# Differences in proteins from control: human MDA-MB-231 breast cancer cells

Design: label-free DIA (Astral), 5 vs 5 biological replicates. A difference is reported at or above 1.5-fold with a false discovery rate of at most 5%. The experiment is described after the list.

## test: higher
gene	protein_name	fold	replicates_agreeing
FAM117A	Protein FAM117A	8-fold	4/4
AKR1B10	Aldo-keto reductase family 1 member B10	3.7-fold	5/5
FYN	Tyrosine-protein kinase Fyn	2.1-fold	4/4
CD274	Programmed cell death 1 ligand 1	2-fold	5/5
STC1	Stanniocalcin-1	2-fold	5/5
TIMM17A	Mitochondrial import inner membrane translocase subunit Tim17-A	1.9-fold	5/5
MECOM	Histone-lysine N-methyltransferase MECOM	1.9-fold	5/5
CYP51A1	Lanosterol 14-alpha demethylase	1.9-fold	5/5
ADGRG6	Adhesion G-protein coupled receptor G6	1.8-fold	5/5
MICB	MHC class I polypeptide-related sequence B	1.7-fold	5/5
KLHDC10	Kelch domain-containing protein 10	1.7-fold	5/5
CPA4	Carboxypeptidase A4	1.7-fold	5/5
HBEGF	Proheparin-binding EGF-like growth factor	1.7-fold	5/5
TPMT	Thiopurine S-methyltransferase	1.7-fold	5/5
MICA	MHC class I polypeptide-related sequence A	1.7-fold	5/5
ASPHD1	Aspartate beta-hydroxylase domain-containing protein 1	1.7-fold	5/5
SERPINE1	Plasminogen activator inhibitor 1	1.7-fold	5/5
C2CD2L	Phospholipid transfer protein C2CD2L	1.6-fold	5/5
SLC19A2	Thiamine transporter 1	1.6-fold	5/5
LAMB3	Laminin subunit beta-3	1.6-fold	5/5
ZNHIT6	Box C/D snoRNA protein 1	1.6-fold	5/5
AHR	Aryl hydrocarbon receptor	1.6-fold	5/5
ETS1	Protein C-ets-1	1.6-fold	5/5
ING1	Inhibitor of growth protein 1	1.6-fold	5/5
NRG1	Pro-neuregulin-1, membrane-bound isoform	1.6-fold	5/5
ARID4A	AT-rich interactive domain-containing protein 4A	1.6-fold	5/5
CCDC86	Coiled-coil domain-containing protein 86	1.6-fold	5/5
ERN1	Serine/threonine-protein kinase/endoribonuclease IRE1	1.6-fold	5/5
JUN	Transcription factor Jun	1.6-fold	5/5
CCN2	CCN family member 2	1.5-fold	5/5
MFSD12	Major facilitator superfamily domain-containing protein 12	1.5-fold	5/5
TMEM92	Transmembrane protein 92	1.5-fold	5/5
DDHD1	Phospholipase DDHD1	1.5-fold	5/5
PTX3	Pentraxin-related protein PTX3	1.5-fold	5/5
PIP5K1A	Phosphatidylinositol 4-phosphate 5-kinase type-1 alpha	1.5-fold	5/5
TWNK	Twinkle mtDNA helicase	1.5-fold	5/5
MERTK	Tyrosine-protein kinase Mer	1.5-fold	5/5
PWWP2B	PWWP domain-containing protein 2B	1.5-fold	5/5
ELL	RNA polymerase II elongation factor ELL	1.5-fold	5/5

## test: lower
gene	protein	fold	replicates_agreeing
SECISBP2	Selenocysteine insertion sequence-binding protein 2	13-fold	5/5
MAP2K6	Dual specificity mitogen-activated protein kinase kinase 6	12-fold	5/5
HMGXB3	HMG domain-containing protein 3	12-fold	5/5
PLXNB3	Plexin-B3	6.5-fold	4/4
FNBP1L	Formin-binding protein 1-like	4.7-fold	5/5
MX1	Interferon-induced GTP-binding protein Mx1	4.3-fold	5/5
CHMP4C	Charged multivesicular body protein 4c	3.8-fold	2/2
AVEN	Cell death regulator Aven	3.2-fold	5/5
SECTM1	Secreted and transmembrane protein 1	3.2-fold	5/5
FAM161A	Protein FAM161A	3.2-fold	4/4
TTC31	Tetratricopeptide repeat protein 31	3.1-fold	5/5
AGA	N(4)-(beta-N-acetylglucosaminyl)-L-asparaginase	2.7-fold	5/5
CEP55	Centrosomal protein of 55 kDa	2.7-fold	5/5
MLPH	Melanophilin	2.6-fold	5/5
CYP1B1	Cytochrome P450 1B1	2.6-fold	2/2
GPRASP2	G-protein coupled receptor-associated sorting protein 2	2.5-fold	4/4
ID1	DNA-binding protein inhibitor ID-1	2.5-fold	5/5
PJA1	E3 ubiquitin-protein ligase Praja-1	2.5-fold	5/5
LRP5	Low-density lipoprotein receptor-related protein 5	2.5-fold	5/5
SNAPC3	snRNA-activating protein complex subunit 3	2.5-fold	5/5
HECTD1	E3 ubiquitin-protein ligase HECTD1	2.4-fold	5/5
LAPTM5	Lysosomal-associated transmembrane protein 5	2.4-fold	4/4
TCHP	Trichoplein keratin filament-binding protein	2.3-fold	5/5
AFAP1L1	Actin filament-associated protein 1-like 1	2.3-fold	5/5
PKN3	Serine/threonine-protein kinase N3	2.3-fold	4/4
RPAP2	Putative RNA polymerase II subunit B1 CTD phosphatase RPAP2	2.3-fold	5/5
SYDE1	Rho GTPase-activating protein SYDE1	2.2-fold	5/5
APBB1	Amyloid beta precursor protein binding family B member 1	2.2-fold	5/5
PUS10	tRNA pseudouridine synthase Pus10	2.2-fold	3/3
CRACDL	CRACD-like protein	2.2-fold	4/4
GEN1	Flap endonuclease GEN homolog 1	2.2-fold	3/3
FZD7	Frizzled-7	2.2-fold	5/5
TNFSF10	Tumor necrosis factor ligand superfamily member 10	2.2-fold	5/5
OLFML2A	Olfactomedin-like protein 2A	2.1-fold	5/5
CIBAR1	CBY1-interacting BAR domain-containing protein 1	2.1-fold	5/5
CFAP97	Cilia- and flagella-associated protein 97	2.1-fold	5/5
NEDD9	Enhancer of filamentation 1	2.1-fold	5/5
SAPCD2	Suppressor APC domain-containing protein 2	2.1-fold	4/4
RBBP8	DNA endonuclease RBBP8	2.1-fold	5/5
PCLAF	PCNA-associated factor	2.1-fold	5/5
ICOSLG	ICOS ligand	2-fold	5/5
OTUB2	Ubiquitin thioesterase OTUB2	2-fold	5/5
CSF1	Macrophage colony-stimulating factor 1	2-fold	5/5
CNTRL	Centriolin	2-fold	5/5
GRB7	Growth factor receptor-bound protein 7	2-fold	5/5
FAIM	Fas apoptotic inhibitory molecule 1	2-fold	5/5
BCL3	B-cell lymphoma 3 protein	2-fold	5/5
PHLDB1	Pleckstrin homology-like domain family B member 1	2-fold	5/5
AIF1L	Allograft inflammatory factor 1-like	1.9-fold	5/5
LGALS12	Galectin-12	1.9-fold	5/5
GABARAPL1	Gamma-aminobutyric acid receptor-associated protein-like 1	1.9-fold	5/5
CCDC102A	Coiled-coil domain-containing protein 102A	1.9-fold	5/5
MDFIC	MyoD family inhibitor domain-containing protein	1.9-fold	5/5
PLK1	Serine/threonine-protein kinase PLK1	1.9-fold	5/5
TAGLN	Transgelin	1.9-fold	5/5
ZNF706	Zinc finger protein 706	1.9-fold	5/5
RNF135	E3 ubiquitin-protein ligase RNF135	1.9-fold	4/4
PCSK9	Proprotein convertase subtilisin/kexin type 9	1.9-fold	5/5
LIX1L	LIX1-like protein	1.9-fold	5/5
JADE2	E3 ubiquitin-protein ligase Jade-2	1.8-fold	5/5
PRIMPOL	DNA-directed primase/polymerase protein	1.8-fold	3/3
MARCHF7	E3 ubiquitin-protein ligase MARCHF7	1.8-fold	5/5
SKA1	SKA complex subunit 1	1.8-fold	5/5
FBXO5	F-box only protein 5	1.8-fold	5/5
RILPL2	RILP-like protein 2	1.8-fold	5/5
PDCL	Phosducin-like protein	1.8-fold	5/5
CCDC85B	Coiled-coil domain-containing protein 85B	1.8-fold	5/5
MKRN2	E3 ubiquitin-protein ligase makorin-2	1.8-fold	5/5
CCDC61	Centrosomal protein CCDC61	1.8-fold	5/5
PIR	Pirin	1.8-fold	5/5
MAMDC2	MAM domain-containing protein 2	1.8-fold	5/5
CUL7	Cullin-7	1.8-fold	4/5
INPP5E	Phosphatidylinositol polyphosphate 5-phosphatase type IV	1.8-fold	5/5
PSRC1	Proline/serine-rich coiled-coil protein 1	1.8-fold	5/5
TCF25	Ribosome quality control complex subunit TCF25	1.7-fold	5/5
CENPS	Centromere protein S	1.7-fold	5/5
CCDC14	Coiled-coil domain-containing protein 14	1.7-fold	3/3
CEP72	Centrosomal protein of 72 kDa	1.7-fold	5/5
NUF2	Kinetochore protein Nuf2	1.7-fold	5/5
ABLIM3	Actin-binding LIM protein 3	1.7-fold	5/5
MAPK6	Mitogen-activated protein kinase 6	1.7-fold	5/5
ACBD6	Acyl-CoA-binding domain-containing protein 6	1.7-fold	5/5
IRF9	Interferon regulatory factor 9	1.7-fold	5/5
CEP112	Centrosomal protein of 112 kDa	1.7-fold	5/5
EPC1	Enhancer of polycomb homolog 1	1.7-fold	5/5
SMAD3	Mothers against decapentaplegic homolog 3	1.7-fold	5/5
CHMP3	Charged multivesicular body protein 3	1.7-fold	5/5
KLHL42	Kelch-like protein 42	1.7-fold	5/5
CARD10	Caspase recruitment domain-containing protein 10	1.7-fold	5/5
RNF34	E3 ubiquitin-protein ligase RNF34	1.7-fold	5/5
PNMA1	Paraneoplastic antigen Ma1	1.7-fold	5/5
TGFB1I1	Transforming growth factor beta-1-induced transcript 1 protein	1.7-fold	5/5
OIP5	Protein Mis18-beta	1.7-fold	5/5
PKP3	Plakophilin-3	1.7-fold	5/5
CPE	Carboxypeptidase E	1.7-fold	5/5
TRIM44	Tripartite motif-containing protein 44	1.7-fold	5/5
SPINT2	Kunitz-type protease inhibitor 2	1.7-fold	5/5
MAP3K6	Mitogen-activated protein kinase kinase kinase 6	1.7-fold	5/5
SDCCAG8	Serologically defined colon cancer antigen 8	1.7-fold	5/5
NFX1	Transcriptional repressor NF-X1	1.6-fold	5/5
RBM47	RNA-binding protein 47	1.6-fold	5/5
NDC80	Kinetochore protein NDC80 homolog	1.6-fold	5/5
OARD1	ADP-ribose glycohydrolase OARD1	1.6-fold	5/5
RIT1	GTP-binding protein Rit1	1.6-fold	5/5
APOL2	Apolipoprotein L2	1.6-fold	5/5
COL9A2	Collagen alpha-2(IX) chain	1.6-fold	5/5
PHF19	PHD finger protein 19	1.6-fold	5/5
APOBEC3B	DNA dC->dU-editing enzyme APOBEC-3B	1.6-fold	5/5
TNIP2	TNFAIP3-interacting protein 2	1.6-fold	3/3
TYMS	Thymidylate synthase	1.6-fold	5/5
SPINT1	Kunitz-type protease inhibitor 1	1.6-fold	5/5
PPDPF	Pancreatic progenitor cell differentiation and proliferation factor	1.6-fold	5/5
ADAMTS15	A disintegrin and metalloproteinase with thrombospondin motifs 15	1.6-fold	5/5
BRPF3	Bromodomain and PHD finger-containing protein 3	1.6-fold	5/5
DDR1	Epithelial discoidin domain-containing receptor 1	1.6-fold	5/5
DTX3L	E3 ubiquitin-protein ligase DTX3L	1.6-fold	5/5
ARMC5	Armadillo repeat-containing protein 5	1.6-fold	5/5
CDKN2D	Cyclin-dependent kinase 4 inhibitor D	1.6-fold	5/5
MAGED1	Melanoma-associated antigen D1	1.6-fold	5/5
MINDY1	Ubiquitin carboxyl-terminal hydrolase MINDY-1	1.6-fold	5/5
PTS	6-pyruvoyl tetrahydrobiopterin synthase	1.6-fold	5/5
ENTR1	Endosome-associated-trafficking regulator 1	1.6-fold	5/5
KIZ	Centrosomal protein kizuna	1.6-fold	5/5
JCAD	Junctional cadherin 5-associated protein	1.6-fold	5/5
TNK1	Non-receptor tyrosine-protein kinase TNK1	1.6-fold	5/5
SPAG7	Sperm-associated antigen 7	1.6-fold	5/5
STK33	Serine/threonine-protein kinase 33	1.6-fold	5/5
SGF29	SAGA-associated factor 29	1.6-fold	5/5
CEP135	Centrosomal protein of 135 kDa	1.6-fold	5/5
CTNNBIP1	Beta-catenin-interacting protein 1	1.5-fold	5/5
PDCL3	Phosducin-like protein 3	1.5-fold	5/5
RGS3	Regulator of G-protein signaling 3	1.5-fold	5/5
AKT1S1	Proline-rich AKT1 substrate 1	1.5-fold	5/5
CYP27A1	Sterol 26-hydroxylase, mitochondrial	1.5-fold	5/5
TULP3	Tubby-related protein 3	1.5-fold	5/5
SHROOM1	Protein Shroom1	1.5-fold	5/5
PARP9	Protein mono-ADP-ribosyltransferase PARP9	1.5-fold	5/5
FAM83H	Protein FAM83H	1.5-fold	5/5
KAT5	Histone acetyltransferase KAT5	1.5-fold	5/5
CDC42EP3	Cdc42 effector protein 3	1.5-fold	5/5
TSR3	18S rRNA aminocarboxypropyltransferase	1.5-fold	5/5
PJA2	E3 ubiquitin-protein ligase Praja-2	1.5-fold	5/5
GNB5	Guanine nucleotide-binding protein subunit beta-5	1.5-fold	5/5
IFIH1	Interferon-induced helicase C domain-containing protein 1	1.5-fold	5/5
MPG	DNA-3-methyladenine glycosylase	1.5-fold	5/5
GPBP1	Vasculin	1.5-fold	5/5
ARHGAP24	Rho GTPase-activating protein 24	1.5-fold	5/5
CCDC92	Coiled-coil domain-containing protein 92	1.5-fold	5/5
RBM4B	RNA-binding protein 4B	1.5-fold	5/5
MAP9	Microtubule-associated protein 9	1.5-fold	5/5
YEATS4	YEATS domain-containing protein 4	1.5-fold	5/5

The comparison: WEHI-092 (24 h) vs DMSO. MDA-MB-231 triple-negative breast cancer cells were treated with 10 µM WEHI-092 or with DMSO for 24 hours. WEHI-092 is a selective small-molecule inhibitor of the deubiquitinase USP9X. Over a day, the proteome can reflect both direct loss of USP9X substrates and secondary responses such as arrest of cell division.

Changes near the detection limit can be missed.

SECISBP2, CEP55, CHMP4C, PJA1, HECTD1, MLPH and TTC31 are lower with treatment. The modest increases include stress- and AP-1-linked genes such as JUN, SERPINE1, HBEGF and STC1, and the immune ligands CD274 (PD-L1), MICA and MICB.